# ndufb4 – NADH dehydrogenase [ubiquinone] 1 beta subcomplex subunit 4, Danio rerio [Q6PBK0]

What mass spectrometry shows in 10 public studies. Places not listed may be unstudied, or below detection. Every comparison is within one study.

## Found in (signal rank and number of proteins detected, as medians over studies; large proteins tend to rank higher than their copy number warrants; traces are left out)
  larval trunk: #540 of 5700 (1 study)
  liver: #540 of 5200 (1 study)
  eye: #830 of 2700 (1 study)
  heart atrium: #470 of 830 (1 study)
  embryo: #850 of 2700 (2 studies, 400 to 1300)
  heart: #630 of 1200 (1 study)
  sperm: #1400 of 4700 (1 study)
  larva: #900 of 1300 (1 study)
  endothelial cells: #1300 of 2000 (1 study)